## Replication protein A 70 kDa DNA-binding subunit (RPA1) in Homo sapiens (entries 1 to 267 of 1070)

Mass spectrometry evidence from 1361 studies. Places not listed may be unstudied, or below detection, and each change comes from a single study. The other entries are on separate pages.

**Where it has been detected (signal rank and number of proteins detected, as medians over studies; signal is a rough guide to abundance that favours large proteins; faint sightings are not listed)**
JJN-3 cells  rank 98 of 8400 (1 study)
OMM2.5 cells  rank 88 of 3400 (1 study)
cervical squamous cell carcinoma cells  rank 130 of 6300 (1 study)
fibroblastic foci  rank 110 of 2700 (1 study)
osteosarcoma cells  rank 190 of 7100 (1 study)
CD4+CCR6+ T cells  rank 170 of 5000 (1 study)
mammary epithelial and breast cancer cell lines  rank 170 of 4300 (1 study)
stem cell-derived cerebral organoids  rank 200 of 5600 (1 study)
MDA-MB-231-LM2 cells  rank 210 of 5600 (1 study)
NCI-H929 cells  rank 270 of 8500 (1 study)
Ewing sarcoma xenograft tumors (Homo sapiens with Mus musculus)  rank 220 of 5600 (1 study)
NCI-H660 cells  rank 310 of 9500 (1 study)
giant cell tumor of bone cells  rank 280 of 7000 (1 study)
embryoid bodies  rank 300 of 7200 (1 study)
T-ALL cells  rank 250 of 4800 (2 studies, 160 to 340)
OCI-Ly1 cells  rank 330 of 7900 (1 study)
A375R cells  rank 280 of 5600 (1 study)
COR-L24 cells  rank 350 of 8500 (1 study)
GP2d cells  rank 310 of 6200 (1 study)
iPSC-derived neuronal cells  rank 340 of 7600 (1 study)
U1 cells (Homo sapiens with Human immunodeficiency virus 1)  rank 320 of 6400 (1 study)
NALM-6 cells  rank 360 of 8100 (1 study)
prostate tumor orthograft (Homo sapiens with Mus musculus)  rank 220 of 3000 (1 study)
naive T cells  rank 300 of 5400 (1 study)
telencephalic organoids  rank 320 of 5900 (1 study)
peripheral blood mononuclear cells  rank 320 of 5900 (5 studies, 220 to 1400)
SNU-C5 cells (Homo sapiens with Escherichia coli)  rank 400 of 9100 (1 study)
memory T cells  rank 310 of 5500 (1 study)
HEK293 Flp-In cells  rank 390 of 8400 (1 study)
SNU-C5 cells  rank 380 of 8000 (1 study)
Flp-In 293 cells  rank 370 of 7700 (1 study)
HaCaT cells (Homo sapiens with Human alphaherpesvirus 1)  rank 320 of 5800 (1 study)
293T cells (Homo sapiens with Severe acute respiratory syndrome coronavirus 2)  rank 380 of 7600 (1 study)
CD34+ hematopoietic stem/progenitor cells  rank 370 of 7000 (1 study)
TEX cells  rank 370 of 6800 (1 study)
1BR3-hTERT cells  rank 400 of 7400 (1 study)
A673 cells  rank 350 of 5900 (2 studies, 270 to 440)
MOLT-4 cells  rank 340 of 5600 (2 studies, 250 to 440)
BT-549 cells  rank 360 of 5900 (4 studies, 170 to 540)
KBM-7 cells  rank 400 of 7500 (1 study)
LM2 cells  rank 400 of 7400 (1 study)
GSC456 glioblastoma stem cells  rank 400 of 7000 (1 study)
cultured breast cell line  rank 420 of 6900 (1 study)
AC16 cells (Homo sapiens with Severe acute respiratory syndrome coronavirus 2)  rank 350 of 4400 (1 study)
chronic lymphocytic leukemia cells  rank 320 of 3800 (3 studies, 200 to 440)
LNCaP AI cells  rank 440 of 6700 (1 study)
low-grade serous ovarian cancer cells  rank 320 of 3400 (1 study)
U937 cells  rank 400 of 5400 (6 studies, 270 to 730)
lymphoblastoid cells  rank 340 of 3600 (2 studies, 310 to 360)
K029A cells  rank 460 of 6600 (1 study)
MEL202 R625G-DEG cells  rank 500 of 7900 (1 study)
lung microvascular endothelial cells  rank 390 of 4600 (1 study)
HFFF2 cells (Homo sapiens with Human betaherpesvirus 5)  rank 480 of 6800 (1 study)
CD34+ bone marrow cells  rank 370 of 4100 (1 study)
A549 cells (Homo sapiens with Simian adenovirus Y25 with Severe acute respiratory syndrome coronavirus 2)  rank 470 of 6400 (1 study)
CD4+ T cells  rank 420 of 5200 (4 studies, 280 to 810)
fibroblasts (Homo sapiens with Human betaherpesvirus 5)  rank 490 of 6900 (1 study)
T2 cells  rank 410 of 4700 (1 study)
WaGa cells (Homo sapiens with Merkel cell polyomavirus)  rank 390 of 4200 (1 study)
conventional CD4+ T cells  rank 330 of 3000 (1 study)
CD3+ T cells  rank 340 of 3100 (1 study)
TIG-3 cells  rank 500 of 6700 (1 study)
KYSE-270 cells  rank 550 of 8300 (1 study)
Merkel cell carcinoma xenograft tumor (Homo sapiens with Mus musculus)  rank 640 of 11000 (1 study)
neural progenitor cells  rank 470 of 5700 (5 studies, 290 to 1000)
AML blasts  rank 480 of 5800 (2 studies, 470 to 480)
ovarian clear cell carcinoma cells  rank 490 of 6100 (1 study)
Jurkat cells  rank 480 of 5600 (19 studies, middle half 400 to 630)
Ewing sarcoma cells  rank 540 of 7300 (1 study)
P12-ICHIKAWA cells  rank 370 of 3300 (1 study)
ventricular zone  rank 330 of 2600 (1 study)
OCI cells  rank 350 of 2900 (1 study)
iPS cells  rank 370 of 3400 (5 studies, 250 to 910)
A1847 cells  rank 430 of 4400 (1 study)
iPSC-derived cardioids  rank 440 of 4600 (1 study)
peripheral blood leukemia cells  rank 500 of 5600 (3 studies, 410 to 680)
293T cells  rank 480 of 5400 (2 studies, 390 to 580)
skin tumor  rank 540 of 6500 (1 study)
NCI-H1568 cells  rank 560 of 7200 (1 study)
iPSC-derived retinal pigment epithelium  rank 580 of 7600 (1 study)
iPSC-derived astrocytes (Homo sapiens with JC polyomavirus)  rank 580 of 7600 (1 study)
double-positive cells  rank 510 of 5800 (1 study)
mobilized peripheral blood CD34+ cells  rank 620 of 8300 (1 study)
KARPAS-45 cells  rank 390 of 3400 (1 study)
BLM cells  rank 600 of 7700 (1 study)
regulatory T cells  rank 380 of 3100 (1 study)
LOUCY cells  rank 410 of 3600 (1 study)
OVCAR-8 cells  rank 530 of 6000 (3 studies, 220 to 1100)
OECM-1 cells  rank 560 of 6700 (1 study)
SaOS-2 cells  rank 510 of 5400 (2 studies, 420 to 590)
thymus  rank 380 of 3100 (1 study)
acute myeloid leukemia cells  rank 460 of 4300 (1 study)
Flp-In T-REx 293 cells  rank 640 of 8300 (1 study)
adipose tissue mast cells  rank 380 of 3000 (1 study)
skin mast cells  rank 380 of 2900 (1 study)
melanoma  rank 600 of 7300 (3 studies, 470 to 1500)
MOLT-16 cells  rank 410 of 3400 (1 study)
renal proximal tubular epithelial cells (Homo sapiens with BK polyomavirus)  rank 610 of 7500 (1 study)
luminal progenitor cells  rank 540 of 5800 (1 study)
LNCaP-abl cells  rank 310 of 1900 (1 study)
Caco-2 cells (Homo sapiens with Severe acute respiratory syndrome coronavirus 2)  rank 510 of 5100 (4 studies, 460 to 720)
iPSC-derived cardiac cells  rank 600 of 6800 (1 study)
fibroblasts (Homo sapiens with Murine respirovirus)  rank 620 of 7300 (1 study)
DAOY cells  rank 560 of 5900 (2 studies, 350 to 760)
glioma stem cells  rank 610 of 7000 (3 studies, 410 to 720)
NB1 cells  rank 660 of 8300 (2 studies, 560 to 760)
renal proximal tubular epithelial cells  rank 630 of 7500 (1 study)
LP-1 cells  rank 660 of 8100 (1 study)
CCRF-CEM cells  rank 440 of 3600 (1 study)
imBMEP-A cells  rank 440 of 3500 (1 study)
hematopoietic stem cells  rank 440 of 3500 (1 study)
AML cells  rank 570 of 5800 (4 studies, 290 to 1300)
mammary xenograft tumor (Homo sapiens with Mus musculus)  rank 670 of 8100 (1 study)
neural stem cell spheroids  rank 390 of 2600 (1 study)
SH-SY5Y cells  rank 630 of 7100 (16 studies, middle half 530 to 830)
umbilical cord blood  rank 360 of 2200 (1 study)
CHME3 cells  rank 470 of 3800 (1 study)
peripheral blood leukocytes  rank 490 of 4100 (1 study)
bone marrow mesenchymal stem cells  rank 480 of 4000 (3 studies, 390 to 2400)
A549-ACE2 cells  rank 580 of 5700 (3 studies, 360 to 720)
SW48 cells  rank 450 of 3400 (1 study)
SUP-T1 cells  rank 400 of 2700 (2 studies, 350 to 450)
retinal pigment epithelium  rank 650 of 7100 (1 study)
medulloblastoma  rank 680 of 7700 (2 studies, 500 to 860)
H9 embryonic stem cells  rank 520 of 4600 (1 study)
T-REx-293 cells  rank 650 of 7100 (2 studies, 400 to 910)
LGG275 astrocytoma cells  rank 570 of 5300 (1 study)
RPMI-8226 cells  rank 610 of 6200 (2 studies, 530 to 700)
HAP1 cells  rank 650 of 7000 (12 studies, middle half 430 to 1000)
PEER cells  rank 460 of 3400 (1 study)
neural stem cells  rank 720 of 8400 (2 studies, 480 to 960)
HLE-B3 cells  rank 540 of 4600 (1 study)
HEK293T cells  rank 560 of 5100 (48 studies, middle half 410 to 710)
A549-ACE2 cells (Homo sapiens with Severe acute respiratory syndrome-related coronavirus)  rank 600 of 5700 (1 study)
pancreatic stellate cells  rank 520 of 4200 (1 study)
cultured cancer cells  rank 730 of 8300 (1 study)
pluripotent stem cells  rank 600 of 5600 (1 study)
SU.86.86 cells  rank 720 of 7900 (1 study)
HEK293 cells  rank 590 of 5400 (53 studies, middle half 460 to 760)
iPSC-derived neural cells  rank 730 of 8300 (1 study)
HSB-2 cells  rank 460 of 3300 (1 study)
leukemic stem/progenitor cells  rank 710 of 7800 (1 study)
JeKo-1 cells  rank 600 of 5500 (1 study)
HUVEC-CS cells  rank 630 of 5900 (1 study)
Ishikawa cells  rank 600 of 5400 (2 studies, 430 to 760)
tumor  rank 640 of 6200 (1 study)
RC-K8 cells  rank 720 of 7800 (1 study)
HPB-ALL cells  rank 470 of 3200 (1 study)
A2780 cells  rank 640 of 6100 (4 studies, 510 to 700)
patient-derived glioblastoma cells  rank 530 of 4100 (1 study)
SK-MEL-28 cells  rank 690 of 7000 (2 studies, 660 to 720)
CD8+ T cell clones  rank 450 of 2800 (1 study)
BT-474 cells  rank 640 of 5800 (4 studies, 370 to 970)
KURAMOCHI cells  rank 600 of 5100 (1 study)
iPSC-derived podocytes  rank 490 of 3400 (1 study)
ALL-SIL cells  rank 490 of 3300 (1 study)
THP-1 macrophages (Homo sapiens with Vaccinia virus)  rank 720 of 7200 (1 study)
MV4-11 cells  rank 680 of 6300 (6 studies, 420 to 930)
MKL-1 cells (Homo sapiens with Merkel cell polyomavirus)  rank 530 of 3900 (1 study)
A549-ACE2 cells (Homo sapiens with Severe acute respiratory syndrome coronavirus 2)  rank 640 of 5700 (3 studies, 400 to 750)
Hs 578T cells  rank 640 of 5600 (2 studies, 540 to 740)
PL-21 cells  rank 650 of 5700 (1 study)
MCF7 and T47D cells  rank 740 of 7400 (1 study)
pancreatic duct-like organoids  rank 620 of 5200 (2 studies, 560 to 680)
PeTa cells  rank 520 of 3700 (1 study)
SW480 cells  rank 700 of 6500 (9 studies, middle half 530 to 1000)
Caco-2 cells  rank 610 of 4900 (6 studies, 440 to 800)
Burkitt lymphoma tumor  rank 610 of 4900 (1 study)
VCaP cells  rank 700 of 6300 (2 studies, 510 to 890)
Kasumi-1 cells  rank 600 of 4500 (3 studies, 450 to 1200)
KM12SM cells  rank 730 of 6700 (1 study)
trophectoderm-like cells  rank 830 of 8600 (1 study)
RD cells (Homo sapiens with Enterovirus A71)  rank 460 of 2600 (1 study)
cartilage chondrocytes  rank 500 of 3100 (1 study)
SK-N-BE(2) cells (Homo sapiens with Human alphaherpesvirus 3)  rank 670 of 5600 (1 study)
SK-N-BE(2) cells  rank 730 of 6600 (2 studies, 720 to 740)
Huh7 cells (Homo sapiens with SARS coronavirus)  rank 720 of 6500 (1 study)
SIG-M5 cells  rank 690 of 5800 (1 study)
NLF cells  rank 540 of 3600 (1 study)
H1299 cells  rank 780 of 7300 (3 studies, 700 to 1500)
OPM-2 cells  rank 830 of 8100 (1 study)
fibroblasts (Homo sapiens with human cytomegalovirus)  rank 750 of 6600 (1 study)
OCI-AML2 cells  rank 670 of 5200 (2 studies, 480 to 860)
SUM159PT cells  rank 690 of 5600 (5 studies, 420 to 1100)
osteoblasts  rank 780 of 7100 (1 study)
bone marrow leukemic blasts  rank 430 of 2200 (1 study)
A375 cells  rank 700 of 5800 (15 studies, middle half 570 to 910)
lymphoma cell lines  rank 890 of 9100 (1 study)
RCC4 cells  rank 740 of 6300 (1 study)
HT-29 cells  rank 790 of 7100 (6 studies, 680 to 1400)
DKFZ-BT66 cells  rank 710 of 5700 (1 study)
induced pluripotent stem cells  rank 780 of 7000 (20 studies, middle half 500 to 930)
HCT116 cells  rank 680 of 5100 (34 studies, middle half 470 to 910)
MelJuSo cells  rank 670 of 5000 (2 studies, 640 to 710)
honeycomb cyst airway  rank 560 of 3500 (1 study)
colon cancer cells  rank 750 of 6100 (1 study)
cerebral organoids  rank 700 of 5400 (9 studies, middle half 520 to 1000)
1321N1 cells  rank 1000 of 11000 (1 study)
HEK293A cells  rank 640 of 4400 (1 study)
medulloblastoma tumor  rank 880 of 8300 (1 study)
neurons  rank 740 of 5800 (1 study)
embryonic stem cells  rank 820 of 7100 (6 studies, 200 to 1200)
CD8+ T cells  rank 480 of 2400 (4 studies, 320 to 950)
MDA-MB-468 cells  rank 740 of 5600 (5 studies, 330 to 1000)
HL-60 cells  rank 670 of 4600 (6 studies, 460 to 1200)
SEM cells  rank 890 of 8100 (1 study)
2-cell embryo  rank 780 of 6100 (1 study)
HFFF-TERT fibroblasts  rank 830 of 6900 (2 studies, 820 to 840)
ChiPS4 cells  rank 620 of 3900 (1 study)
A549 cells (Homo sapiens with Human adenovirus C serotype 5)  rank 750 of 5600 (1 study)
peripheral blood AML blasts  rank 750 of 5500 (1 study)
podocytes  rank 520 of 2700 (2 studies, 380 to 660)
WM239A cells  rank 850 of 7200 (1 study)
NT2-D1 cells  rank 700 of 4800 (1 study)
KM12C cells  rank 830 of 6800 (1 study)
SCaBER cells  rank 740 of 5400 (1 study)
MOLM-13 cells  rank 700 of 4800 (4 studies, 590 to 1300)
MFM223 and MDA-MB-231 cells  rank 840 of 6900 (1 study)
SW480 and SW620 cells  rank 610 of 3700 (1 study)
RD cells  rank 900 of 7700 (2 studies, 580 to 1200)
HFFF-TERT fibroblasts (Homo sapiens with Vaccinia virus)  rank 850 of 6900 (2 studies, 830 to 870)
SK-N-SH cells  rank 590 of 3300 (1 study)
frontal lobe  rank 560 of 3000 (1 study)
NBL-S cells  rank 640 of 3900 (1 study)
iPSC-derived microglia  rank 830 of 6500 (3 studies, 650 to 2100)
iPSC-derived cardiomyocyte differentiation culture  rank 680 of 4400 (1 study)
MM.1S cells  rank 780 of 5600 (8 studies, middle half 590 to 1100)
SW620 cells  rank 740 of 5000 (6 studies, 460 to 1000)
urothelial cells  rank 900 of 7500 (1 study)
LNCaP cells  rank 730 of 5000 (8 studies, middle half 540 to 860)
gastric cancer cell lines  rank 900 of 7500 (1 study)
activated CD4+ T cells  rank 620 of 3400 (1 study)
SK-N-SH cells (Homo sapiens with Japanese encephalitis virus)  rank 600 of 3200 (1 study)
Huh7 cells (Homo sapiens with Severe acute respiratory syndrome coronavirus 2)  rank 810 of 5900 (2 studies, 670 to 950)
UT-7 cells  rank 810 of 5900 (1 study)
K562 cells  rank 820 of 5900 (23 studies, middle half 750 to 1100)
RS4;11 cells  rank 810 of 5800 (1 study)
SK-MEL-147 cells  rank 950 of 8000 (1 study)
HMEC-1 cells  rank 610 of 3300 (1 study)
NT2 cells  rank 830 of 6100 (2 studies, 820 to 830)
SK-N-SH cells (Homo sapiens with West Nile virus)  rank 600 of 3200 (1 study)
CD8+ CAR-T cells  rank 850 of 6400 (1 study)
UM-UC-3 cells  rank 680 of 4100 (2 studies, 560 to 810)
PNT1A cells  rank 780 of 5300 (1 study)
B cells  rank 580 of 2900 (3 studies, 520 to 610)
urothelial cells (Homo sapiens with BK polyomavirus)  rank 930 of 7500 (1 study)
induced regulatory T cells  rank 640 of 3500 (1 study)
lentoid bodies  rank 1000 of 8700 (1 study)
MDA-MB-231 cells  rank 700 of 4100 (40 studies, middle half 460 to 910)
C-28/I2 cells  rank 670 of 3800 (1 study)
LS180 cells  rank 1100 of 11000 (1 study)
HFFF-TERT fibroblasts (Homo sapiens with Human betaherpesvirus 5)  rank 910 of 7000 (2 studies, 900 to 920)
hTERT RPE-1 cells  rank 920 of 7100 (3 studies, 700 to 920)
LX-2 cells  rank 940 of 7300 (2 studies, 600 to 1300)
SKOV3-IP1 cells  rank 870 of 6300 (1 study)
IGROV1 cells  rank 790 of 5200 (1 study)
HCCLM3 cells  rank 840 of 5800 (1 study)
H1792 cells  rank 590 of 2900 (1 study)
A549-hACE2 cells (Homo sapiens with Severe acute respiratory syndrome coronavirus 2)  rank 900 of 6700 (1 study)
triple-negative breast cancer cells  rank 530 of 2300 (1 study)
Huh7 cells (Homo sapiens with MERS coronavirus)  rank 920 of 6900 (1 study)
451Lu cells  rank 700 of 4000 (1 study)
SCC13 cells  rank 740 of 4400 (1 study)
U2OS cells  rank 790 of 5000 (19 studies, middle half 670 to 1100)
SeAx cells  rank 660 of 3500 (1 study)
LN-229 cells  rank 600 of 2900 (1 study)
OCI-AML5 cells  rank 860 of 5900 (1 study)